## Protein abundance in human BLM melanoma cells (rows 1–367 of 7719)

BLM is a human melanoma cell line. It was included in a panel of cancer lines compared for their content of CDS1 and CDS2, the two enzymes that make CDP-diacylglycerol for phosphatidylinositol synthesis.

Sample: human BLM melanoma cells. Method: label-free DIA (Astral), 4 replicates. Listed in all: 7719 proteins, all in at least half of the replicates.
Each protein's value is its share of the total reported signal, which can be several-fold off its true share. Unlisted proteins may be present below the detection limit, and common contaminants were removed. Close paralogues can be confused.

| gene name | description | amount (ppm) | detected in |
| --- | --- | --- | --- |
| EEF1A1P5/EEF1A1 | Putative elongation factor 1-alpha-like 3 | 15000 | 4/4 |
| EEF1A2/EEF1A1P5/EEF1A1 | Elongation factor 1-alpha 2 | 14000 | 4/4 |
| ENO1 | Alpha-enolase | 14000 | 4/4 |
| VIM | Vimentin | 12000 | 4/4 |
| NPM1 | Nucleophosmin | 9900 | 4/4 |
| GAPDH | Glyceraldehyde-3-phosphate dehydrogenase | 9500 | 4/4 |
| ACTB/ACTG1 | Actin, cytoplasmic 1 | 8200 | 4/4 |
| PFN1 | Profilin-1 | 7000 | 4/4 |
| H1-6/H1-2/H1-3/… | Histone H1t | 6900 | 4/4 |
| TUBA1C/TUBA1A | Tubulin alpha-1C chain | 6700 | 4/4 |
| UBA52/RPS27A/UBB/… | Ubiquitin-ribosomal protein eL40 fusion protein | 6600 | 4/4 |
| H1-2/H1-3/H1-4 | Histone H1.2 | 5900 | 4/4 |
| H3-7/H3-4/H3-3A/… | Histone H3-7 | 5500 | 4/4 |
| H4C1 | Histone H4 | 5400 | 4/4 |
| HNRNPA2B1 | Heterogeneous nuclear ribonucleoproteins A2/B1 | 5000 | 4/4 |
| H2AC11/H2AC12/H2AC14/… | Histone H2A type 1 | 5000 | 4/4 |
| TPI1 | Triosephosphate isomerase | 4800 | 4/4 |
| CSE1L | Exportin-2 | 4700 | 4/4 |
| HSPD1 | 60 kDa heat shock protein, mitochondrial | 4500 | 4/4 |
| HSP90AA1 | Heat shock protein HSP 90-alpha | 4400 | 4/4 |
| HSP90AB1 | Heat shock protein HSP 90-beta | 4400 | 4/4 |
| PRDX1 | Peroxiredoxin-1 | 4300 | 4/4 |
| H1-5 | Histone H1.5 | 4200 | 4/4 |
| ALDOA | Fructose-bisphosphate aldolase A | 3900 | 4/4 |
| LDHB | L-lactate dehydrogenase B chain | 3800 | 4/4 |
| RPL31 | Large ribosomal subunit protein eL31 | 3800 | 4/4 |
| HSPA8 | Heat shock cognate 71 kDa protein | 3800 | 4/4 |
| PTMA | Prothymosin alpha | 3700 | 4/4 |
| PGK1 | Phosphoglycerate kinase 1 | 3700 | 4/4 |
| HSPE1 | 10 kDa heat shock protein, mitochondrial | 3600 | 4/4 |
| LGALS1 | Galectin-1 | 3400 | 4/4 |
| RPS4X | Small ribosomal subunit protein eS4, X isoform | 3300 | 4/4 |
| ACTN1 | Alpha-actinin-1 | 3300 | 4/4 |
| EEF2 | Elongation factor 2 | 3200 | 4/4 |
| RPS20 | Small ribosomal subunit protein uS10 | 3200 | 4/4 |
| RPS25 | Small ribosomal subunit protein eS25 | 3100 | 4/4 |
| RPSA/RPSA2 | Small ribosomal subunit protein uS2 | 3100 | 4/4 |
| RAN | GTP-binding nuclear protein Ran | 3000 | 4/4 |
| TXN | Thioredoxin | 3000 | 4/4 |
| NCL | Nucleolin | 3000 | 4/4 |
| CD44 | CD44 antigen | 2900 | 4/4 |
| ANXA2/ANXA2P2 | Annexin A2 | 2900 | 4/4 |
| LDHA | L-lactate dehydrogenase A chain | 2800 | 4/4 |
| RPS19 | Small ribosomal subunit protein eS19 | 2800 | 4/4 |
| PPIA | Peptidyl-prolyl cis-trans isomerase A | 2800 | 4/4 |
| RPL6 | Large ribosomal subunit protein eL6 | 2700 | 4/4 |
| RPL7A | Large ribosomal subunit protein eL8 | 2700 | 4/4 |
| RPL19 | Large ribosomal subunit protein eL19 | 2700 | 4/4 |
| CFL1 | Cofilin-1 | 2600 | 4/4 |
| ANXA5 | Annexin A5 | 2600 | 4/4 |
| PKM | Pyruvate kinase PKM | 2500 | 4/4 |
| HNRNPA1/HNRNPA1L2 | Heterogeneous nuclear ribonucleoprotein A1 | 2500 | 4/4 |
| RPS3 | Small ribosomal subunit protein uS3 | 2500 | 4/4 |
| AHNAK | Neuroblast differentiation-associated protein AHNAK | 2500 | 4/4 |
| RPL7 | Large ribosomal subunit protein uL30 | 2400 | 4/4 |
| TUBA4A | Tubulin alpha-4A chain | 2400 | 4/4 |
| RPL21 | Large ribosomal subunit protein eL21 | 2400 | 4/4 |
| YWHAB | 14-3-3 protein beta/alpha | 2300 | 4/4 |
| RPS9 | Small ribosomal subunit protein uS4 | 2300 | 4/4 |
| HMGB1/HMGB1P1 | High mobility group protein B1 | 2300 | 4/4 |
| MSN | Moesin | 2200 | 4/4 |
| HNRNPK | Heterogeneous nuclear ribonucleoprotein K | 2200 | 4/4 |
| RPS2 | Small ribosomal subunit protein uS5 | 2200 | 4/4 |
| H2AZ1/H2AZ2 | Histone H2A.Z | 2200 | 4/4 |
| RPL34 | Large ribosomal subunit protein eL34 | 2200 | 4/4 |
| RPS18 | Small ribosomal subunit protein uS13 | 2100 | 4/4 |
| TPM3 | Tropomyosin alpha-3 chain | 2100 | 4/4 |
| RPS3A | Small ribosomal subunit protein eS1 | 2100 | 4/4 |
| RPS23 | Small ribosomal subunit protein uS12 | 2100 | 4/4 |
| EIF5A2/EIF5A/EIF5AL1 | Eukaryotic translation initiation factor 5A-2 | 2100 | 4/4 |
| RPL23 | Large ribosomal subunit protein uL14 | 2100 | 4/4 |
| RPS6 | Small ribosomal subunit protein eS6 | 2100 | 4/4 |
| FLNA | Filamin-A | 2100 | 4/4 |
| YWHAE | 14-3-3 protein epsilon | 2100 | 4/4 |
| RPL10A | Large ribosomal subunit protein uL1 | 2000 | 4/4 |
| RPS14 | Small ribosomal subunit protein uS11 | 2000 | 4/4 |
| YWHAZ | 14-3-3 protein zeta/delta | 2000 | 4/4 |
| RPS13 | Small ribosomal subunit protein uS15 | 2000 | 4/4 |
| EEF1G | Elongation factor 1-gamma | 2000 | 4/4 |
| RPS7 | Small ribosomal subunit protein eS7 | 2000 | 4/4 |
| HMGA1 | High mobility group protein HMG-I/HMG-Y | 2000 | 4/4 |
| RPL11 | Large ribosomal subunit protein uL5 | 1900 | 4/4 |
| RPL14 | Large ribosomal subunit protein eL14 | 1900 | 4/4 |
| RPL4 | Large ribosomal subunit protein uL4 | 1900 | 4/4 |
| RPL13 | Large ribosomal subunit protein eL13 | 1900 | 4/4 |
| RPL22 | Large ribosomal subunit protein eL22 | 1900 | 4/4 |
| HNRNPA3 | Heterogeneous nuclear ribonucleoprotein A3 | 1900 | 4/4 |
| EIF4A1 | Eukaryotic initiation factor 4A-I | 1900 | 4/4 |
| RPL18 | Large ribosomal subunit protein eL18 | 1900 | 4/4 |
| RPL12 | Large ribosomal subunit protein uL11 | 1900 | 4/4 |
| MIF | Macrophage migration inhibitory factor | 1900 | 4/4 |
| RPS28 | Small ribosomal subunit protein eS28 | 1900 | 4/4 |
| AHCY | Adenosylhomocysteinase | 1900 | 4/4 |
| EIF5A/EIF5AL1 | Eukaryotic translation initiation factor 5A-1 | 1900 | 4/4 |
| RPS27/RPS27L | Small ribosomal subunit protein eS27 | 1800 | 4/4 |
| RPS15A | Small ribosomal subunit protein uS8 | 1800 | 4/4 |
| ACTN4 | Alpha-actinin-4 | 1800 | 4/4 |
| RPL23A | Large ribosomal subunit protein uL23 | 1800 | 4/4 |
| HNRNPU | Heterogeneous nuclear ribonucleoprotein U | 1800 | 4/4 |
| MYH9 | Myosin-9 | 1800 | 4/4 |
| RPLP2 | Large ribosomal subunit protein P2 | 1800 | 4/4 |
| RPLP0/RPLP0P6 | Large ribosomal subunit protein uL10 | 1800 | 4/4 |
| PLEC | Plectin | 1800 | 4/4 |
| TKT | Transketolase | 1700 | 4/4 |
| CCT8 | T-complex protein 1 subunit theta | 1700 | 4/4 |
| TUBB4B | Tubulin beta-4B chain | 1700 | 4/4 |
| HSPA9 | Stress-70 protein, mitochondrial | 1700 | 4/4 |
| RPL17 | Large ribosomal subunit protein uL22 | 1700 | 4/4 |
| S100A6 | Protein S100-A6 | 1700 | 4/4 |
| RPL18A | Large ribosomal subunit protein eL20 | 1700 | 4/4 |
| NAP1L1 | Nucleosome assembly protein 1-like 1 | 1600 | 4/4 |
| HSPA5 | Endoplasmic reticulum chaperone BiP | 1600 | 4/4 |
| RPL5 | Large ribosomal subunit protein uL18 | 1600 | 4/4 |
| RPL15 | Large ribosomal subunit protein eL15 | 1600 | 4/4 |
| RPL3 | Large ribosomal subunit protein uL3 | 1600 | 4/4 |
| VDAC1 | Non-selective voltage-gated ion channel VDAC1 | 1600 | 4/4 |
| SUMO3/SUMO2/SUMO4 | Small ubiquitin-related modifier 3 | 1600 | 4/4 |
| EEF1D | Elongation factor 1-delta | 1500 | 4/4 |
| UCHL1 | Ubiquitin carboxyl-terminal hydrolase isozyme L1 | 1500 | 4/4 |
| RHOA/RHOC | Transforming protein RhoA | 1500 | 4/4 |
| ATP5F1A | ATP synthase F(1) complex subunit alpha, mitochondrial | 1500 | 4/4 |
| NME2/NME2P1 | Nucleoside diphosphate kinase B | 1500 | 4/4 |
| RPS11 | Small ribosomal subunit protein uS17 | 1500 | 4/4 |
| FAU | Ubiquitin-like FUBI-ribosomal protein eS30 fusion protein | 1500 | 4/4 |
| RPS8 | Small ribosomal subunit protein eS8 | 1500 | 4/4 |
| C1QBP | Complement component 1 Q subcomponent-binding protein, mitochondrial | 1500 | 4/4 |
| HNRNPM | Heterogeneous nuclear ribonucleoprotein M | 1500 | 4/4 |
| TUBB | Tubulin beta chain | 1500 | 4/4 |
| SET/SETSIP | Protein SET | 1400 | 4/4 |
| RPL29 | Large ribosomal subunit protein eL29 | 1400 | 4/4 |
| MDH2 | Malate dehydrogenase, mitochondrial | 1400 | 4/4 |
| HNRNPD | Heterogeneous nuclear ribonucleoprotein D0 | 1400 | 4/4 |
| SERBP1 | SERPINE1 mRNA-binding protein 1 | 1400 | 4/4 |
| PPIB | Peptidyl-prolyl cis-trans isomerase B | 1400 | 4/4 |
| RPL24 | Large ribosomal subunit protein eL24 | 1400 | 4/4 |
| TAGLN2 | Transgelin-2 | 1400 | 4/4 |
| RPL13A | Large ribosomal subunit protein uL13 | 1400 | 4/4 |
| RPL27 | Large ribosomal subunit protein eL27 | 1400 | 4/4 |
| RACK1 | Small ribosomal subunit protein RACK1 | 1400 | 4/4 |
| RPL28 | Large ribosomal subunit protein eL28 | 1300 | 4/4 |
| H2AC21 | Histone H2A type 2-B | 1300 | 4/4 |
| RPL36AL/RPL36A | Ribosomal protein eL42-like | 1300 | 4/4 |
| RPS16 | Small ribosomal subunit protein uS9 | 1300 | 4/4 |
| RPL8 | Large ribosomal subunit protein uL2 | 1300 | 4/4 |
| SFPQ | Splicing factor, proline- and glutamine-rich | 1300 | 4/4 |
| DDX21 | Nucleolar RNA helicase 2 | 1300 | 4/4 |
| CDK1 | Cyclin-dependent kinase 1 | 1300 | 4/4 |
| TUBA8/TUBA1C/TUBA3E/… | Tubulin alpha-8 chain | 1300 | 4/4 |
| CCT4 | T-complex protein 1 subunit delta | 1300 | 4/4 |
| CCT2 | T-complex protein 1 subunit beta | 1300 | 4/4 |
| RPL30 | Large ribosomal subunit protein eL30 | 1300 | 4/4 |
| RPL35 | Large ribosomal subunit protein uL29 | 1300 | 4/4 |
| LMNA | Prelamin-A/C | 1300 | 4/4 |
| MAPRE1 | Microtubule-associated protein RP/EB family member 1 | 1300 | 4/4 |
| GPI | Glucose-6-phosphate isomerase | 1200 | 4/4 |
| SNRPGP15/SNRPG | Putative small nuclear ribonucleoprotein G-like protein 15 | 1200 | 4/4 |
| RPL26/RPL26L1 | Large ribosomal subunit protein uL24 | 1200 | 4/4 |
| PDIA3 | Protein disulfide-isomerase A3 | 1200 | 4/4 |
| SHMT2 | Serine hydroxymethyltransferase, mitochondrial | 1200 | 4/4 |
| HSP90B1 | Endoplasmin | 1200 | 4/4 |
| HNRNPL | Heterogeneous nuclear ribonucleoprotein L | 1200 | 4/4 |
| PGD | 6-phosphogluconate dehydrogenase, decarboxylating | 1200 | 4/4 |
| MDH1 | Malate dehydrogenase, cytoplasmic | 1200 | 4/4 |
| VDAC2 | Non-selective voltage-gated ion channel VDAC2 | 1200 | 4/4 |
| CANX | Calnexin | 1200 | 4/4 |
| EEF1B2 | Elongation factor 1-beta | 1200 | 4/4 |
| ATP5F1B | ATP synthase F(1) complex subunit beta, mitochondrial | 1200 | 4/4 |
| EZR | Ezrin | 1200 | 4/4 |
| VCP | Transitional endoplasmic reticulum ATPase | 1200 | 4/4 |
| CORO1C | Coronin-1C | 1200 | 4/4 |
| GOT2 | Aspartate aminotransferase, mitochondrial | 1200 | 4/4 |
| CCT6A | T-complex protein 1 subunit zeta | 1100 | 4/4 |
| GDI2 | Rab GDP dissociation inhibitor beta | 1100 | 4/4 |
| DDX5 | Probable ATP-dependent RNA helicase DDX5 | 1100 | 4/4 |
| TPT1 | Translationally-controlled tumor protein | 1100 | 4/4 |
| COTL1 | Coactosin-like protein | 1100 | 4/4 |
| RPS21 | Small ribosomal subunit protein eS21 | 1100 | 4/4 |
| RPS12 | Small ribosomal subunit protein eS12 | 1100 | 4/4 |
| CALR | Calreticulin | 1100 | 4/4 |
| CLIC1 | Chloride intracellular channel protein 1 | 1100 | 4/4 |
| CCT5 | T-complex protein 1 subunit epsilon | 1100 | 4/4 |
| ANXA1 | Annexin A1 | 1000 | 4/4 |
| PEBP1 | Phosphatidylethanolamine-binding protein 1 | 1000 | 4/4 |
| TPM4 | Tropomyosin alpha-4 chain | 1000 | 4/4 |
| IMPDH2 | Inosine-5'-monophosphate dehydrogenase 2 | 1000 | 4/4 |
| MYL9/MYL12B/MYL12A | Myosin regulatory light polypeptide 9 | 1000 | 4/4 |
| RPL35A | Large ribosomal subunit protein eL33 | 1000 | 4/4 |
| RPS17 | Small ribosomal subunit protein eS17 | 1000 | 4/4 |
| RPS5 | Small ribosomal subunit protein uS7 | 1000 | 4/4 |
| SUMO2 | Small ubiquitin-related modifier 2 | 990 | 4/4 |
| PSMD2 | 26S proteasome non-ATPase regulatory subunit 2 | 990 | 4/4 |
| RNF20 | E3 ubiquitin-protein ligase BRE1A | 980 | 4/4 |
| PA2G4 | Proliferation-associated protein 2G4 | 980 | 4/4 |
| P4HB | Protein disulfide-isomerase | 980 | 4/4 |
| ARHGDIA | Rho GDP-dissociation inhibitor 1 | 980 | 4/4 |
| MYL6 | Myosin light polypeptide 6 | 970 | 4/4 |
| TALDO1 | Transaldolase | 960 | 4/4 |
| RPL9 | Large ribosomal subunit protein uL6 | 960 | 4/4 |
| PHB2 | Prohibitin-2 | 950 | 4/4 |
| PTMS | Parathymosin | 940 | 4/4 |
| ALYREF | THO complex subunit 4 | 930 | 4/4 |
| CCT3 | T-complex protein 1 subunit gamma | 930 | 4/4 |
| SNRPD2 | Small nuclear ribonucleoprotein Sm D2 | 930 | 4/4 |
| HINT1 | Adenosine 5'-monophosphoramidase HINT1 | 930 | 4/4 |
| CLTC | Clathrin heavy chain 1 | 930 | 4/4 |
| SERPINH1 | Serpin H1 | 920 | 4/4 |
| CAP1 | Adenylyl cyclase-associated protein 1 | 920 | 4/4 |
| PGAM1 | Phosphoglycerate mutase 1 | 910 | 4/4 |
| STMN2 | Stathmin-2 | 910 | 3/4 |
| YWHAQ | 14-3-3 protein theta | 900 | 4/4 |
| IQGAP1 | Ras GTPase-activating-like protein IQGAP1 | 900 | 4/4 |
| CSRP1 | Cysteine and glycine-rich protein 1 | 890 | 4/4 |
| NONO | Non-POU domain-containing octamer-binding protein | 890 | 4/4 |
| RANBP1 | Ran-specific GTPase-activating protein | 890 | 4/4 |
| XRCC6 | X-ray repair cross-complementing protein 6 | 870 | 4/4 |
| UBE2D3/UBE2D2 | Ubiquitin-conjugating enzyme E2 D3 | 870 | 4/4 |
| CTTN | Src substrate cortactin | 860 | 4/4 |
| PPA1 | Inorganic pyrophosphatase | 860 | 4/4 |
| G3BP1 | Ras GTPase-activating protein-binding protein 1 | 850 | 4/4 |
| PARK7 | Parkinson disease protein 7 | 850 | 4/4 |
| KPNB1 | Importin subunit beta-1 | 840 | 4/4 |
| NACA | Nascent polypeptide-associated complex subunit alpha, muscle-specific form | 840 | 4/4 |
| SUB1 | Activated RNA polymerase II transcriptional coactivator p15 | 830 | 4/4 |
| SH3BGRL3 | SH3 domain-binding glutamic acid-rich-like protein 3 | 830 | 4/4 |
| EIF2S1 | Eukaryotic translation initiation factor 2 subunit 1 | 830 | 4/4 |
| RPS29 | Small ribosomal subunit protein uS14 | 830 | 4/4 |
| STMN1 | Stathmin | 830 | 4/4 |
| YWHAG | 14-3-3 protein gamma | 820 | 4/4 |
| ANXA6 | Annexin A6 | 820 | 4/4 |
| ARF1/ARF3 | ADP-ribosylation factor 1 | 810 | 4/4 |
| VCL | Vinculin | 810 | 4/4 |
| TUFM | Elongation factor Tu, mitochondrial | 810 | 4/4 |
| DHX9 | ATP-dependent RNA helicase A | 800 | 4/4 |
| LRRC59 | Leucine-rich repeat-containing protein 59 | 800 | 4/4 |
| RPS15 | Small ribosomal subunit protein uS19 | 800 | 4/4 |
| SNRPD3 | Small nuclear ribonucleoprotein Sm D3 | 790 | 4/4 |
| CAV1 | Caveolin-1 | 790 | 4/4 |
| CLIC4 | Chloride intracellular channel protein 4 | 780 | 4/4 |
| TMEM109 | Voltage-gated monoatomic cation channel TMEM109 | 780 | 4/4 |
| HNRNPDL | Heterogeneous nuclear ribonucleoprotein D-like | 770 | 4/4 |
| CALD1 | Caldesmon | 770 | 4/4 |
| SLC25A3 | Solute carrier family 25 member 3 | 760 | 4/4 |
| ANP32B | Acidic leucine-rich nuclear phosphoprotein 32 family member B | 760 | 4/4 |
| RPS10 | Small ribosomal subunit protein eS10 | 760 | 4/4 |
| BCAP31 | B-cell receptor-associated protein 31 | 760 | 4/4 |
| CBX3 | Chromobox protein homolog 3 | 760 | 4/4 |
| RPN1 | Dolichyl-diphosphooligosaccharide--protein glycosyltransferase subunit 1 | 760 | 4/4 |
| PTBP1 | Polypyrimidine tract-binding protein 1 | 760 | 4/4 |
| COX4I1 | Cytochrome c oxidase subunit 4 isoform 1, mitochondrial | 750 | 4/4 |
| H2AX | Histone H2AX | 750 | 4/4 |
| NUDC | Nuclear migration protein nudC | 750 | 4/4 |
| UAP1 | UDP-N-acetylhexosamine pyrophosphorylase | 750 | 4/4 |
| GSTP1 | Glutathione S-transferase P | 740 | 4/4 |
| RPL32 | Large ribosomal subunit protein eL32 | 730 | 4/4 |
| RAB7A | Ras-related protein Rab-7a | 730 | 4/4 |
| PRDX6 | Peroxiredoxin-6 | 710 | 4/4 |
| RPL36 | Large ribosomal subunit protein eL36 | 710 | 4/4 |
| LMNB1 | Lamin-B1 | 710 | 4/4 |
| RNH1 | Ribonuclease inhibitor | 710 | 4/4 |
| FUS | RNA-binding protein FUS | 710 | 4/4 |
| PSMC1 | 26S proteasome regulatory subunit 4 | 710 | 4/4 |
| FASN | Fatty acid synthase | 710 | 4/4 |
| PAICS | Bifunctional phosphoribosylaminoimidazole carboxylase/phosphoribosylaminoimidazole succinocarboxamide synthetase | 710 | 4/4 |
| MT2A/MT1E/MT1G/… | Metallothionein-2 | 700 | 4/4 |
| FKBP4 | Peptidyl-prolyl cis-trans isomerase FKBP4 | 700 | 4/4 |
| PPP2R1A | Serine/threonine-protein phosphatase 2A 65 kDa regulatory subunit A alpha isoform | 700 | 4/4 |
| NOLC1 | Nucleolar and coiled-body phosphoprotein 1 | 700 | 4/4 |
| SYNCRIP | Heterogeneous nuclear ribonucleoprotein Q | 700 | 4/4 |
| SUMO1P1/SUMO1 | Small ubiquitin-related modifier 5 | 690 | 4/4 |
| CROCC | Rootletin | 690 | 4/4 |
| PRKCSH | Glucosidase 2 subunit beta | 690 | 4/4 |
| ZEB1 | Zinc finger E-box-binding homeobox 1 | 680 | 4/4 |
| POLD1 | DNA polymerase delta catalytic subunit | 670 | 4/4 |
| TPD52L2 | Tumor protein D54 | 670 | 4/4 |
| PRDX3 | Thioredoxin-dependent peroxide reductase, mitochondrial | 670 | 4/4 |
| FLNC | Filamin-C | 660 | 4/4 |
| PSMB5 | Proteasome subunit beta type-5 | 660 | 4/4 |
| PABPC1/PABPC3 | Polyadenylate-binding protein 1 | 660 | 4/4 |
| SLC25A6 | ADP/ATP translocase 3 | 660 | 4/4 |
| RAB10 | Ras-related protein Rab-10 | 660 | 4/4 |
| PSMA1 | Proteasome subunit alpha type-1 | 660 | 4/4 |
| TRIM28 | Transcription intermediary factor 1-beta | 660 | 4/4 |
| NES | Nestin | 660 | 4/4 |
| TCP1 | T-complex protein 1 subunit alpha | 660 | 4/4 |
| PCNA | Proliferating cell nuclear antigen | 650 | 4/4 |
| HSPA1L/HSPA1A/HSPA1B | Heat shock 70 kDa protein 1-like | 650 | 4/4 |
| ARF4 | ADP-ribosylation factor 4 | 650 | 4/4 |
| PPP1CB/PPP1CA/PPP1CC | Serine/threonine-protein phosphatase PP1-beta catalytic subunit | 650 | 4/4 |
| KARS1 | Lysine--tRNA ligase | 650 | 4/4 |
| GSPT1/GSPT2 | Eukaryotic peptide chain release factor GTP-binding subunit ERF3A | 650 | 4/4 |
| BTF3 | Transcription factor BTF3 | 650 | 4/4 |
| FLNB | Filamin-B | 650 | 4/4 |
| CSTB | Cystatin-B | 640 | 4/4 |
| PFKP | ATP-dependent 6-phosphofructokinase, platelet type | 640 | 4/4 |
| PCBP2 | Poly(rC)-binding protein 2 | 640 | 4/4 |
| CCT7 | T-complex protein 1 subunit eta | 640 | 4/4 |
| HDGF | Hepatoma-derived growth factor | 640 | 4/4 |
| DYNC1H1 | Cytoplasmic dynein 1 heavy chain 1 | 630 | 4/4 |
| FKBP1A | Peptidyl-prolyl cis-trans isomerase FKBP1A | 630 | 4/4 |
| CAPZB | F-actin-capping protein subunit beta | 630 | 4/4 |
| MAT2A | S-adenosylmethionine synthase isoform type-2 | 630 | 4/4 |
| NARS1 | Asparagine--tRNA ligase, cytoplasmic | 630 | 4/4 |
| TPM1 | Tropomyosin alpha-1 chain | 630 | 4/4 |
| MTHFD1 | C-1-tetrahydrofolate synthase, cytoplasmic | 630 | 4/4 |
| XRCC5 | X-ray repair cross-complementing protein 5 | 630 | 4/4 |
| CAPRIN1 | Caprin-1 | 630 | 4/4 |
| PPIAL4G/PPIAL4H/PPIAL4A/… | Peptidyl-prolyl cis-trans isomerase A-like 4G | 630 | 4/4 |
| HNRNPH3 | Heterogeneous nuclear ribonucleoprotein H3 | 620 | 4/4 |
| EIF3I | Eukaryotic translation initiation factor 3 subunit I | 620 | 4/4 |
| HSPA4 | Heat shock 70 kDa protein 4 | 620 | 4/4 |
| RPS24 | Small ribosomal subunit protein eS24 | 620 | 4/4 |
| TFG | Protein TFG | 610 | 4/4 |
| SEC61B | Protein transport protein Sec61 subunit beta | 610 | 4/4 |
| SRSF7 | Serine/arginine-rich splicing factor 7 | 610 | 4/4 |
| COMT | Catechol O-methyltransferase | 610 | 4/4 |
| BZW1 | eIF5-mimic protein 2 | 610 | 4/4 |
| PSMB7 | Proteasome subunit beta type-7 | 600 | 4/4 |
| TIMM50 | Mitochondrial import inner membrane translocase subunit TIM50 | 600 | 4/4 |
| UBE2N/UBE2NL | Ubiquitin-conjugating enzyme E2 N | 600 | 4/4 |
| ACAT1 | Acetyl-CoA acetyltransferase, mitochondrial | 600 | 4/4 |
| MT-CO2 | Cytochrome c oxidase subunit 2 | 600 | 4/4 |
| HNRNPF | Heterogeneous nuclear ribonucleoprotein F | 600 | 4/4 |
| TRA2B | Transformer-2 protein homolog beta | 600 | 4/4 |
| PHB1 | Prohibitin 1 | 590 | 4/4 |
| PABPC1L/PABPC1/PABPC5 | Polyadenylate-binding protein 1-like | 590 | 4/4 |
| SRSF1 | Serine/arginine-rich splicing factor 1 | 590 | 4/4 |
| RRM1 | Ribonucleoside-diphosphate reductase large subunit | 590 | 4/4 |
| RUVBL1 | RuvB-like 1 | 590 | 4/4 |
| IPO5 | Importin-5 | 590 | 4/4 |
| FBL | rRNA 2'-O-methyltransferase fibrillarin | 580 | 4/4 |
| LASP1 | LIM and SH3 domain protein 1 | 580 | 4/4 |
| GANAB | Neutral alpha-glucosidase AB | 580 | 4/4 |
| FUBP1 | Far upstream element-binding protein 1 | 580 | 4/4 |
| ILF2 | Interleukin enhancer-binding factor 2 | 580 | 4/4 |
| ABCB6 | ATP-binding cassette sub-family B member 6 | 580 | 4/4 |
| STRAP | Serine-threonine kinase receptor-associated protein | 580 | 4/4 |
| TLN1 | Talin-1 | 570 | 4/4 |
| SEPTIN2 | Septin-2 | 570 | 4/4 |
| ATIC | Bifunctional purine biosynthesis protein ATIC | 570 | 4/4 |
| RPL37 | Large ribosomal subunit protein eL37 | 570 | 4/4 |
| NAP1L4 | Nucleosome assembly protein 1-like 4 | 570 | 4/4 |
| H3-4/H3-3A/H3C1/… | Histone H3.1t | 570 | 4/4 |
| HSPA1A/HSPA1B | Heat shock 70 kDa protein 1A | 570 | 4/4 |
| EIF3F | Eukaryotic translation initiation factor 3 subunit F | 560 | 4/4 |
| EIF4G1 | Eukaryotic translation initiation factor 4 gamma 1 | 560 | 4/4 |
| DNAJA1 | DnaJ homolog subfamily A member 1 | 550 | 4/4 |
| ITGB1 | Integrin beta-1 | 550 | 4/4 |
| PDLIM5 | PDZ and LIM domain protein 5 | 550 | 4/4 |
| PDF | Peptide deformylase, mitochondrial | 550 | 4/4 |
| SSB | Lupus La protein | 550 | 4/4 |
| PSMA5 | Proteasome subunit alpha type-5 | 550 | 4/4 |
| AKR1B1 | Aldo-keto reductase family 1 member B1 | 550 | 4/4 |
| MCM4 | DNA replication licensing factor MCM4 | 550 | 4/4 |
| RTN3 | Reticulon-3 | 540 | 4/4 |
| CDC37 | Hsp90 co-chaperone Cdc37 | 530 | 4/4 |
| YBX1 | Y-box-binding protein 1 | 530 | 4/4 |
| FEN1 | Flap endonuclease 1 | 530 | 4/4 |
| PLIN3 | Perilipin-3 | 530 | 4/4 |
| ACLY | ATP-citrate synthase | 530 | 4/4 |
| HNRNPC | Heterogeneous nuclear ribonucleoproteins C1/C2 | 530 | 4/4 |
| BLVRB | Flavin reductase (NADPH) | 530 | 4/4 |
| ILF3 | Interleukin enhancer-binding factor 3 | 530 | 4/4 |
| RAC1/RAC3/RAC2 | Ras-related C3 botulinum toxin substrate 1 | 530 | 4/4 |
| PSMA3 | Proteasome subunit alpha type-3 | 530 | 4/4 |
| PCBP1 | Poly(rC)-binding protein 1 | 530 | 4/4 |
| DHX15 | ATP-dependent RNA helicase DHX15 | 530 | 4/4 |
| EIF4A3 | Eukaryotic initiation factor 4A-III | 530 | 4/4 |

Vimentin, glycolytic enzymes such as enolase and GAPDH, and the adhesion receptor CD44 are among the leading proteins. This is consistent with a mesenchymal-like melanoma line.